PKD2, Polycystin 2, transient receptor potential cation channel in Chlorocebus sabaeus

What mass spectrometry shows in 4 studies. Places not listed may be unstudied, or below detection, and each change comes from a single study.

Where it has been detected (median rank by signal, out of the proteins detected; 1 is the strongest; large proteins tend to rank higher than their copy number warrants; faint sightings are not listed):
* Vero E6 cells (Chlorocebus sabaeus with Severe acute respiratory syndrome coronavirus 2); no. 2500 of 4300 (2 studies, 2100 to 2900)
* Vero E6 cells; no. 3300 of 5100 (2 studies, 2500 to 4000)
* COS-7 cells; no. 4700 of 7900 (1 study)

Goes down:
* SARS-CoV-2 infection (24 h) vs mock, in Vero E6 African green monkey kidney cells: 1.4x (n=3)